guaA, GMP synthase [glutamine-hydrolyzing] in Yersinia pestis [Q8ZCU4]

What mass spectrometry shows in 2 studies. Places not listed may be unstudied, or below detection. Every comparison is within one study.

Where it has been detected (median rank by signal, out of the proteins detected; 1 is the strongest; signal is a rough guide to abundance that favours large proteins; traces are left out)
  cultured cells [rank 170 of 1600 (1 study)]
  flea proventriculus (Yersinia pestis with Xenopsylla cheopis) [rank 250 of 1300 (1 study)]

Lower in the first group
  Yersinia pestis KIM10+ grown in LB broth at 37 °C to mid-exponential phase | hdfR deletion vs wild type, grown at 37 °C | 1.5× (n=5)